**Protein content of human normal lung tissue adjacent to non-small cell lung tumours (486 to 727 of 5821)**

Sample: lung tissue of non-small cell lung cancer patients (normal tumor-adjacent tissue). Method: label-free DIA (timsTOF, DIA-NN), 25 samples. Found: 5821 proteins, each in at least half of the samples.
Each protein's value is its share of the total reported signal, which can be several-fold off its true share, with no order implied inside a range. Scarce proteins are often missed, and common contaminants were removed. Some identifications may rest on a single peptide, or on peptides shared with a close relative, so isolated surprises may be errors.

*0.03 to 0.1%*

| gene | description |
| --- | --- |
| ACAA2 | 3-ketoacyl-CoA thiolase, mitochondrial |
| ALDH9A1 | 4-trimethylaminobutyraldehyde dehydrogenase |
| APOB | Apolipoprotein B-100 |
| APOC1 | Apolipoprotein C-I |
| APRT | Adenine phosphoribosyltransferase |
| ARL8B | ADP-ribosylation factor-like protein 8B |
| ATP5F1D | ATP synthase F(1) complex subunit delta, mitochondrial |
| ATP5MG | ATP synthase F(0) complex subunit g, mitochondrial |
| ATP5PD | ATP synthase peripheral stalk subunit d, mitochondrial |
| CAPG | Macrophage-capping protein |
| CAVIN3 | Caveolae-associated protein 3 |
| CDC37 | Hsp90 co-chaperone Cdc37 |
| CLIC5 | Chloride intracellular channel protein 5 |
| COMT | Catechol O-methyltransferase |
| CROCC | Rootletin |
| CYBRD1 | Plasma membrane ascorbate-dependent reductase CYBRD1 |
| DBI | Acyl-CoA-binding protein |
| DDX5/DDX17 | Probable ATP-dependent RNA helicase DDX5 |
| DECR1 | 2,4-dienoyl-CoA reductase [(3E)-enoyl-CoA-producing], mitochondrial |
| DLST | Dihydrolipoyllysine-residue succinyltransferase component of 2-oxoglutarate dehydrogenase complex, mitochondrial |
| ECHS1 | Enoyl-CoA hydratase, mitochondrial |
| EFEMP1 | EGF-containing fibulin-like extracellular matrix protein 1 |
| EPB41L2 | Band 4.1-like protein 2 |
| ERP29 | Endoplasmic reticulum resident protein 29 |
| ERP44 | Endoplasmic reticulum resident protein 44 |
| ETFA | Electron transfer flavoprotein subunit alpha, mitochondrial |
| F11R | Junctional adhesion molecule A |
| FDPS | Farnesyl pyrophosphate synthase |
| FKBP2 | Peptidyl-prolyl cis-trans isomerase FKBP2 |
| GNG12 | Guanine nucleotide-binding protein G(I)/G(S)/G(O) subunit gamma-12 |
| GPRC5A | Retinoic acid-induced protein 3 |
| HBG2 | Hemoglobin subunit gamma-2 |
| HEXB | Beta-hexosaminidase subunit beta |
| HNRNPC | Heterogeneous nuclear ribonucleoproteins C1/C2 |
| HNRNPH1/HNRNPF | Heterogeneous nuclear ribonucleoprotein H |
| HSD17B11 | Estradiol 17-beta-dehydrogenase 11 |
| HSPA9 | Stress-70 protein, mitochondrial |
| IDH2 | Isocitrate dehydrogenase [NADP], mitochondrial |
| IFI30 | Gamma-interferon-inducible lysosomal thiol reductase |
| IGHV3-74 | Immunoglobulin heavy variable 3-74 |
| IGKV2-29 | Immunoglobulin kappa variable 2-29 |
| IGLC7 | Immunoglobulin lambda constant 7 |
| ILF3 | Interleukin enhancer-binding factor 3 |
| IVD | Isovaleryl-CoA dehydrogenase, mitochondrial |
| LAMC1 | Laminin subunit gamma-1 |
| LMAN1 | Protein ERGIC-53 |
| LRG1 | Leucine-rich alpha-2-glycoprotein |
| MAL2 | Protein MAL2 |
| MARCKS | Myristoylated alanine-rich C-kinase substrate |
| MPO | Myeloperoxidase |
| MYH14 | Myosin-14 |
| MYH7/MYH9/MYH10/… | Myosin-7 |
| MYLK | Myosin light chain kinase, smooth muscle |
| NID1 | Nidogen-1 |
| NME2 | Nucleoside diphosphate kinase B |
| OGDH/OGDHL | 2-oxoglutarate dehydrogenase complex component E1 |
| PCMT1 | Protein-L-isoaspartate(D-aspartate) O-methyltransferase |
| PDIA4 | Protein disulfide-isomerase A4 |
| PECAM1 | Platelet endothelial cell adhesion molecule |
| PGM1 | Phosphoglucomutase-1 |
| PGRMC1/PGRMC2 | Membrane-associated progesterone receptor component 1 |
| PLS3 | Plastin-3 |
| PRKCSH | Glucosidase 2 subunit beta |
| PSMA1 | Proteasome subunit alpha type-1 |
| PSMA4 | Proteasome subunit alpha type-4 |
| PSME2 | Proteasome activator complex subunit 2 |
| PTMS | Parathymosin |
| PYGL/PYGB/PYGM | Glycogen phosphorylase, liver form |
| RAB10 | Ras-related protein Rab-10 |
| RDX | Radixin |
| REEP5 | Receptor expression-enhancing protein 5 |
| RPL15 | Large ribosomal subunit protein eL15 |
| RPL18 | Large ribosomal subunit protein eL18 |
| RPL22 | Large ribosomal subunit protein eL22 |
| RPL29 | Large ribosomal subunit protein eL29 |
| RPL35 | Large ribosomal subunit protein uL29 |
| RPLP2 | Large ribosomal subunit protein P2 |
| RPN2 | Dolichyl-diphosphooligosaccharide--protein glycosyltransferase subunit 2 |
| RPS10 | Small ribosomal subunit protein eS10 |
| RPS13 | Small ribosomal subunit protein uS15 |
| RPS15 | Small ribosomal subunit protein uS19 |
| RPS19 | Small ribosomal subunit protein eS19 |
| RPS27/RPS27L | Small ribosomal subunit protein eS27 |
| RPS5 | Small ribosomal subunit protein uS7 |
| SEC22B | Vesicle-trafficking protein SEC22b |
| SEPTIN6/SEPTIN8/SEPTIN11 | Septin-6 |
| SEPTIN7 | Septin-7 |
| SFPQ | Splicing factor, proline- and glutamine-rich |
| SRSF1 | Serine/arginine-rich splicing factor 1 |
| SSR1 | Translocon-associated protein subunit alpha |
| ST13 | Hsc70-interacting protein |
| SULT1A1 | Sulfotransferase 1A1 |
| SURF4 | Surfeit locus protein 4 |
| TBCA | Tubulin-specific chaperone A |
| TSPO | Translocator protein |
| TUBA4B | Tubulin-like protein alpha-4B |
| TXNDC17 | Thioredoxin domain-containing protein 17 |
| TXNDC5 | Thioredoxin domain-containing protein 5 |
| UBE2I | SUMO-conjugating enzyme UBC9 |
| UGP2 | UTP--glucose-1-phosphate uridylyltransferase |
| VAMP2/VAMP3 | Vesicle-associated membrane protein 2 |
| VDAC3 | Non-selective voltage-gated ion channel VDAC3 |
| WARS1 | Tryptophan--tRNA ligase, cytoplasmic |
| ZYX | Zyxin |

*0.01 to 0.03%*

| gene name | description |
| --- | --- |
| ABCB6 | ATP-binding cassette sub-family B member 6 |
| ACADVL | Very long-chain specific acyl-CoA dehydrogenase, mitochondrial |
| ACLY | ATP-citrate synthase |
| ACTR1B/ACTR1A | Beta-centractin |
| AGR3 | Anterior gradient protein 3 |
| AKR1A1 | Aldo-keto reductase family 1 member A1 |
| ANP32B | Acidic leucine-rich nuclear phosphoprotein 32 family member B |
| AP2M1 | AP-2 complex subunit mu |
| APOC2 | Apolipoprotein C-II |
| APOD | Apolipoprotein D |
| ARPC1B | Actin-related protein 2/3 complex subunit 1B |
| ARPC5 | Actin-related protein 2/3 complex subunit 5 |
| ATP2B4 | Plasma membrane calcium-transporting ATPase 4 |
| ATP5F1E/ATP5F1EP2 | ATP synthase F(1) complex subunit epsilon, mitochondrial |
| ATP5MF | ATP synthase F(0) complex subunit f, mitochondrial |
| ATP5PB | ATP synthase peripheral stalk subunit b, mitochondrial |
| ATP6V1A | V-type proton ATPase catalytic subunit A |
| AZGP1 | Zinc-alpha-2-glycoprotein |
| AZU1 | Azurocidin |
| BANF1 | Barrier-to-autointegration factor |
| BASP1 | Brain acid soluble protein 1 |
| BLVRA | Biliverdin reductase A |
| BPGM | Bisphosphoglycerate mutase |
| BST2 | Bone marrow stromal antigen 2 |
| CAPZA1 | F-actin-capping protein subunit alpha-1 |
| CCT4 | T-complex protein 1 subunit delta |
| CCT6A/CCT6B | T-complex protein 1 subunit zeta |
| CD44 | CD44 antigen |
| CD74 | HLA class II histocompatibility antigen gamma chain |
| CEACAM6 | Cell adhesion molecule CEACAM6 |
| CFH | Complement factor H |
| CLIC3 | Chloride intracellular channel protein 3 |
| COL12A1 | Collagen alpha-1(XII) chain |
| CORO1B | Coronin-1B |
| CORO1C | Coronin-1C |
| COX7A2 | Cytochrome c oxidase subunit 7A2, mitochondrial |
| CRYZ | Quinone oxidoreductase |
| CTNNA2/CTNNA1 | Catenin alpha-2 |
| CTNND1 | Catenin delta-1 |
| CYB5R1 | NADH-cytochrome b5 reductase 1 |
| DDX39A/DDX39B | ATP-dependent RNA helicase DDX39A |
| DLAT | Dihydrolipoyllysine-residue acetyltransferase component of pyruvate dehydrogenase complex, mitochondrial |
| DPT | Dermatopontin |
| DYNC1H1 | Cytoplasmic dynein 1 heavy chain 1 |
| ECH1 | Delta(3,5)-Delta(2,4)-dienoyl-CoA isomerase, mitochondrial |
| ELANE | Neutrophil elastase |
| ENTPD1 | Ectonucleoside triphosphate diphosphohydrolase 1 |
| ESD | S-formylglutathione hydrolase |
| ETFB | Electron transfer flavoprotein subunit beta |
| EWSR1 | RNA-binding protein EWS |
| FASN | Fatty acid synthase |
| FERMT2 | Fermitin family homolog 2 |
| FUS/TAF15 | RNA-binding protein FUS |
| G6PD | Glucose-6-phosphate 1-dehydrogenase |
| GATD3 | Glutamine amidotransferase-like class 1 domain-containing protein 3, mitochondrial |
| GMFG/GMFB | Glia maturation factor gamma |
| GNB2/GNB4 | Guanine nucleotide-binding protein G(I)/G(S)/G(T) subunit beta-2 |
| GOT2 | Aspartate aminotransferase, mitochondrial |
| GRHPR | Glyoxylate reductase/hydroxypyruvate reductase |
| GSR | Glutathione reductase, mitochondrial |
| HDGF | Hepatoma-derived growth factor |
| HLA-DPB1 | HLA class II histocompatibility antigen, DP beta 1 chain |
| HNRNPL | Heterogeneous nuclear ribonucleoprotein L |
| ICAM1 | Intercellular adhesion molecule 1 |
| IGHV3-13/IGHV3-7 | Immunoglobulin heavy variable 3-13 |
| IGHV3-30/IGHV3-30-5 | Immunoglobulin heavy variable 3-30 |
| IGHV3-7 | Immunoglobulin heavy variable 3-7 |
| IGKV3D-20 | Immunoglobulin kappa variable 3D-20 |
| ILK | Scaffold protein ILK |
| ITGA1 | Integrin alpha-1 |
| ITIH4 | Inter-alpha-trypsin inhibitor heavy chain H4 |
| KPNB1 | Importin subunit beta-1 |
| LAMB3 | Laminin subunit beta-3 |
| LANCL1 | Glutathione S-transferase LANCL1 |
| LGALS3BP | Galectin-3-binding protein |
| LMCD1 | LIM and cysteine-rich domains protein 1 |
| LMNB1 | Lamin-B1 |
| MAOB | Amine oxidase [flavin-containing] B |
| MAPK1 | Mitogen-activated protein kinase 1 |
| MYO1B | Unconventional myosin-Ib |
| NDUFA4 | Cytochrome c oxidase subunit NDUFA4 |
| NONO | Non-POU domain-containing octamer-binding protein |
| NRAS/HRAS/KRAS | GTPase NRas |
| NUCKS1 | Nuclear ubiquitous casein and cyclin-dependent kinase substrate 1 |
| OTUB1 | Ubiquitin thioesterase OTUB1 |
| PA2G4 | Proliferation-associated protein 2G4 |
| PCBP3/PCBP1/PCBP2 | Poly(rC)-binding protein 3 |
| PDCD6IP | Programmed cell death 6-interacting protein |
| PDXK | Pyridoxal kinase |
| PFKM/PFKL/PFKP | ATP-dependent 6-phosphofructokinase, muscle type |
| PGAM1 | Phosphoglycerate mutase 1 |
| PGLS | 6-phosphogluconolactonase |
| PGM5 | Phosphoglucomutase-like protein 5 |
| PIGR | Polymeric immunoglobulin receptor |
| PLD3 | 5'-3' exonuclease PLD3 |
| PLP2 | Proteolipid protein 2 |
| PODXL | Podocalyxin |
| PRKACA/PRKACB | cAMP-dependent protein kinase catalytic subunit alpha |
| PSMB1 | Proteasome subunit beta type-1 |
| PSMB2 | Proteasome subunit beta type-2 |
| PYGB | Glycogen phosphorylase, brain form |
| RAB14 | Ras-related protein Rab-14 |
| RAB5C | Ras-related protein Rab-5C |
| RAD23A/RAD23B | UV excision repair protein RAD23 homolog A |
| RALY | RNA-binding protein Raly |
| RHOA | Transforming protein RhoA |
| RPL14 | Large ribosomal subunit protein eL14 |
| RPL24 | Large ribosomal subunit protein eL24 |
| RPL31 | Large ribosomal subunit protein eL31 |
| RPL5 | Large ribosomal subunit protein uL18 |
| RPL7A | Large ribosomal subunit protein eL8 |
| RPS12 | Small ribosomal subunit protein eS12 |
| RPS23 | Small ribosomal subunit protein uS12 |
| RPS26 | Small ribosomal subunit protein eS26 |
| RTN1 | Reticulon-1 |
| RTN3 | Reticulon-3 |
| SAA4 | Serum amyloid A-4 protein |
| SAMHD1 | Deoxynucleoside triphosphate triphosphohydrolase SAMHD1 |
| SAR1A/SAR1B | Small COPII coat GTPase SAR1A |
| SCARB2 | Lysosome membrane protein 2 |
| SEC61A1 | Protein transport protein Sec61 subunit alpha isoform 1 |
| SEPTIN11 | Septin-11 |
| SET | Protein SET |
| SLC25A24 | Mitochondrial adenyl nucleotide antiporter SLC25A24 |
| SNRPD2 | Small nuclear ribonucleoprotein Sm D2 |
| SNU13 | NHP2-like protein 1 |
| SRP9 | Signal recognition particle 9 kDa protein |
| SSBP1 | Single-stranded DNA-binding protein, mitochondrial |
| STIP1 | Stress-induced-phosphoprotein 1 |
| SUMO3/SUMO2 | Small ubiquitin-related modifier 3 |
| TCP1 | T-complex protein 1 subunit alpha |
| TMT1A | Thiol S-methyltransferase TMT1A |
| TNXB | Tenascin-X |
| TPPP3 | Tubulin polymerization-promoting protein family member 3 |
| TYMP | Thymidine phosphorylase |
| UBE2L3 | Ubiquitin-conjugating enzyme E2 L3 |
| VPS35 | Vacuolar protein sorting-associated protein 35 |
| VWF | von Willebrand factor |